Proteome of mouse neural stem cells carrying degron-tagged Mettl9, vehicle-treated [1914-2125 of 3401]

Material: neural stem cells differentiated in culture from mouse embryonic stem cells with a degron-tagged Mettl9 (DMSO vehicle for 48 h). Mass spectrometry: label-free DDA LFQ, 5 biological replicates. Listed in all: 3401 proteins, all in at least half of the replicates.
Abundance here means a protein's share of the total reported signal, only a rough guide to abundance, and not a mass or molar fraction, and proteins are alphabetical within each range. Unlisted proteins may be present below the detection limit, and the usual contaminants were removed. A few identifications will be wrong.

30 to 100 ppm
Gene,Name
Acadvl,"Very long-chain specific acyl-CoA dehydrogenase, mitochondrial"
Acot1/Acot3/Acot2,Acyl-coenzyme A thioesterase 1
Ado,2-aminoethanethiol dioxygenase
Afdn,Afadin
Ahctf1,Protein ELYS
Ap2s1,AP-2 complex subunit sigma
Ap3s1,AP-3 complex subunit sigma-1
Arfgap1,ADP-ribosylation factor GTPase-activating protein 1
Arvcf,Splicing regulator ARVCF
Atad2b,"ATPase family, AAA domain containing 2B"
Atp6v1f,V-type proton ATPase subunit F
Bccip,BRCA2 and CDKN1A-interacting protein
Bckdha,"2-oxoisovalerate dehydrogenase subunit alpha, mitochondrial"
Bpnt1,"3'(2'),5'-bisphosphate nucleotidase 1"
Bpnt2,"Golgi-resident adenosine 3',5'-bisphosphate 3'-phosphatase"
Cbr3,Carbonyl reductase [NADPH] 3
Cbx2,Chromobox protein homolog 2
Ccnb1,G2/mitotic-specific cyclin-B1
Cdc16,Cell division cycle protein 16 homolog
Cdc73,Parafibromin
Cdk11b,Cyclin-dependent kinase 11B
Cdk7,Cyclin-dependent kinase 7
Cebpz,CCAAT/enhancer-binding protein zeta
Celf2,CUGBP Elav-like family member 2
Cggbp1,CGG triplet repeat-binding protein 1
Champ1,Chromosome alignment-maintaining phosphoprotein 1
Chek1,Serine/threonine-protein kinase Chk1
Cisd2,CDGSH iron-sulfur domain-containing protein 2
Cnot2,CCR4-NOT transcription complex subunit 2
Cnot3,CCR4-NOT transcription complex subunit 3
Copg2,Coatomer subunit gamma-2
Cops7a,COP9 signalosome complex subunit 7a
Cpsf1,Cleavage and polyadenylation specificity factor subunit 1
Cryz,Quinone oxidoreductase
Csrp2,Cysteine and glycine-rich protein 2
Cstf1,Cleavage stimulation factor subunit 1
Cwc27,Spliceosome-associated protein CWC27 homolog
Cwf19l1,CWF19-like protein 1
Cycs,"Cytochrome c, somatic"
Dcaf13,DDB1- and CUL4-associated factor 13
Dctn4,Dynactin subunit 4
Dcun1d5,DCN1-like protein 5
Ddx24,ATP-dependent RNA helicase DDX24
Ddx54,ATP-dependent RNA helicase DDX54
Denr,Density-regulated protein
Dicer1,Endoribonuclease Dicer
Dnajb6,DnaJ homolog subfamily B member 6
Dnajc11,DnaJ homolog subfamily C member 11
Dvl2,Segment polarity protein dishevelled homolog DVL-2
Ebf2/Ebf4/Ebf3,Transcription factor COE2
Edc3,Enhancer of mRNA-decapping protein 3
Eed,Polycomb protein EED
Eif1ad,Probable RNA-binding protein EIF1AD
Eif4a2,Eukaryotic initiation factor 4A-II
Elp2,Elongator complex protein 2
Emc2,ER membrane protein complex subunit 2
Ercc6l,DNA excision repair protein ERCC-6-like
Exosc9,Exosome complex component RRP45
Faf2,FAS-associated factor 2
Fam32a,Protein FAM32A
Fam98a,Protein FAM98A
Flnc,Filamin-C
Fntb,Protein farnesyltransferase subunit beta
Fxn,"Frataxin, mitochondrial"
Fxyd6,FXYD domain-containing ion transport regulator 6
Gadd45gip1,Large ribosomal subunit protein mL64
Gapvd1,GTPase-activating protein and VPS9 domain-containing protein 1
Gatad2b,Transcriptional repressor p66-beta
Get4,Golgi to ER traffic protein 4 homolog
Gnai3,Guanine nucleotide-binding protein G(i) subunit alpha-3
Gnao1,Guanine nucleotide-binding protein G(o) subunit alpha
Gpc1,Glypican-1
Gtf2b,Transcription initiation factor IIB
Hadhb,"Trifunctional enzyme subunit beta, mitochondrial"
Heatr3,HEAT repeat-containing protein 3
Hgs,Hepatocyte growth factor-regulated tyrosine kinase substrate
Hint2,Adenosine 5'-monophosphoramidase HINT2
Hs1bp3,HCLS1-binding protein 3
Hspa4l,Heat shock 70 kDa protein 4L
Ifitm2,Interferon-induced transmembrane protein 2
Ints3,Integrator complex subunit 3
Irf2bp1,Interferon regulatory factor 2-binding protein 1
Isy1,Pre-mRNA-splicing factor ISY1 homolog
Kdm3b,Lysine-specific demethylase 3B
Kif15,Kinesin-like protein KIF15
Kifc5b,Kinesin-like protein
Lamp2,Lysosome-associated membrane glycoprotein 2
Larp7,La-related protein 7
Letm1,Mitochondrial proton/calcium exchanger protein
Lrp1,Prolow-density lipoprotein receptor-related protein 1
Lsg1,Large subunit GTPase 1 homolog
Maged2,Melanoma-associated antigen D1
Map2k6,Dual specificity mitogen-activated protein kinase kinase 6
Mapkapk2/Mapkapk3,MAP kinase-activated protein kinase 2
Mcmbp,Mini-chromosome maintenance complex-binding protein
Mdc1,Mediator of DNA damage checkpoint protein 1
Mdp1,Magnesium-dependent phosphatase 1
Mettl16,RNA N(6)-adenosine-methyltransferase METTL16
Mrpl10,Large ribosomal subunit protein uL10m
Mrpl39,Large ribosomal subunit protein mL39
Mrps23,Small ribosomal subunit protein mS23
Mrps28,Small ribosomal subunit protein bS1m
Mrps7,Small ribosomal subunit protein uS7m
Mrps9,Small ribosomal subunit protein uS9m
Naa40,N-alpha-acetyltransferase 40
Ndufa3,NADH dehydrogenase [ubiquinone] 1 alpha subcomplex subunit 3
Ndufc2,NADH dehydrogenase [ubiquinone] 1 subunit C2
Ndufs3,"NADH dehydrogenase [ubiquinone] iron-sulfur protein 3, mitochondrial"
Nelfa,Negative elongation factor A
Nf2,Merlin
Nol10,Nucleolar protein 10
Nomo1,BOS complex subunit NOMO1
Nrcam,Neuronal cell adhesion molecule
Nudcd1,NudC domain-containing protein 1
Nudt10/Nudt11/Nudt4,Diphosphoinositol polyphosphate phosphohydrolase 3-alpha
Nup160,Nuclear pore complex protein Nup160
Opa1,"Dynamin-like GTPase OPA1, mitochondrial"
Orc2,Origin recognition complex subunit 2
Paip1,Polyadenylate-binding protein-interacting protein 1
Papola/Papolb,Poly(A) polymerase alpha
Pcyt1a/Pcyt1b,Choline-phosphate cytidylyltransferase A
Pdcd4,Programmed cell death protein 4
Pdhx,"Pyruvate dehydrogenase protein X component, mitochondrial"
Pgap1,GPI inositol-deacylase
Phc2,Polyhomeotic-like protein 2
Plec,Plectin
Pmpcb,Mitochondrial-processing peptidase subunit beta
Ppip5k2,Inositol hexakisphosphate and diphosphoinositol-pentakisphosphate kinase 2
Ppme1,Protein phosphatase methylesterase 1
Ppp1r1a,Protein phosphatase 1 regulatory subunit 1A
Prdx5,"Peroxiredoxin-5, mitochondrial"
Prim1,DNA primase small subunit
Prr12,Proline-rich protein 12
Psmf1,Proteasome inhibitor PI31 subunit
Ptcd3,Small ribosomal subunit protein mS39
Pus10,tRNA pseudouridine synthase Pus10
Pwp2,Periodic tryptophan protein 2 homolog
Pygb,"Glycogen phosphorylase, brain form"
Q91V76,Ester hydrolase C11orf54 homolog
Qdpr,Dihydropteridine reductase
Qprt,Nicotinate-nucleotide pyrophosphorylase [carboxylating]
Rab8b,Ras-related protein Rab-8B
Ralb,Ras-related protein Ral-B
Rbm10,RNA-binding protein 10
Rbm22,Pre-mRNA-splicing factor RBM22
Rbms2,"RNA-binding motif, single-stranded-interacting protein 2"
Rcn3,Reticulocalbin-3
Rdh11,Retinol dehydrogenase 11
Retreg3,Reticulophagy regulator 3
Rfc5,Replication factor C subunit 5
Rnaseh2a,Ribonuclease H2 subunit A
Rnaseh2c,Ribonuclease H2 subunit C
Rnf114,E3 ubiquitin-protein ligase RNF114
Rpap1,RNA polymerase II-associated protein 1
Rps6ka1,Ribosomal protein S6 kinase alpha-1
Rptor,Regulatory-associated protein of mTOR
RtcA,RNA 3'-terminal phosphate cyclase
Rufy3,Protein RUFY3
Samm50,Sorting and assembly machinery component 50 homolog
Sars2,"Serine--tRNA ligase, mitochondrial"
Sass6,Spindle assembly abnormal protein 6 homolog
Scfd1,Sec1 family domain-containing protein 1
Sde2,Splicing regulator SDE2
Sec23a,Protein transport protein Sec23A
Sec24b,"SEC24 homolog B, COPII coat complex component"
Setd1a,Histone-lysine N-methyltransferase SETD1A
Sh3pxd2b,SH3 and PX domain-containing protein 2B
Sirt1,NAD-dependent protein deacetylase sirtuin-1
Slc25a13,"Electrogenic aspartate/glutamate antiporter SLC25A13, mitochondrial"
Slc39a7,Zinc transporter SLC39A7
Smc5,Structural maintenance of chromosomes protein 5
Snf8,Vacuolar-sorting protein SNF8
Snx2,Sorting nexin-2
Sox21,Transcription factor SOX-21
Spats2,Spermatogenesis-associated serine-rich protein 2
Spc25,Kinetochore protein Spc25
Spcs3,Signal peptidase complex subunit 3
Spin1,Spindlin-1
Strn4,Striatin-4
Surf4,Surfeit locus protein 4
Syap1,Synapse-associated protein 1
Thumpd3,tRNA (guanine(6)-N(2))-methyltransferase THUMP3
Tia1,Cytotoxic granule associated RNA binding protein TIA1
Tjp2,Tight junction protein 2
Tma16,Translation machinery-associated protein 16
Tmem41b,Transmembrane protein 41B
Tmx3,Protein disulfide-isomerase TMX3
Tmx4,Thioredoxin-related transmembrane protein 4
Tox4/Tox3,TOX high mobility group box family member 4
Tppp3,Tubulin polymerization-promoting protein family member 3
Trappc3,Trafficking protein particle complex subunit 3
Trnt1,"CCA tRNA nucleotidyltransferase 1, mitochondrial"
Tsfm,"Elongation factor Ts, mitochondrial"
Ttf2,Transcription termination factor 2
Uba3,NEDD8-activating enzyme E1 catalytic subunit
Ube2s,Ubiquitin-conjugating enzyme E2 S
Ubr7,Putative E3 ubiquitin-protein ligase UBR7
Ufc1,Ubiquitin-fold modifier-conjugating enzyme 1
Ufd1,Ubiquitin recognition factor in ER-associated degradation protein 1
Vps16,Vacuolar protein sorting-associated protein 16 homolog
Vps26a,Vacuolar protein sorting-associated protein 26A
Xrcc1,DNA repair protein XRCC1
Xrcc6,X-ray repair cross-complementing protein 6
Yy1,Transcriptional repressor protein YY1
Zcchc3,Zinc finger CCHC domain-containing protein 3
Zdbf2,DBF4-type zinc finger-containing protein 2 homolog
Zmat2,Zinc finger matrin-type protein 2
Zmym2,Zinc finger MYM-type protein 2
Znf219,Zinc finger protein 219
Zranb2,Zinc finger Ran-binding domain-containing protein 2
Zw10,Centromere/kinetochore protein zw10 homolog
Zyx,Zyxin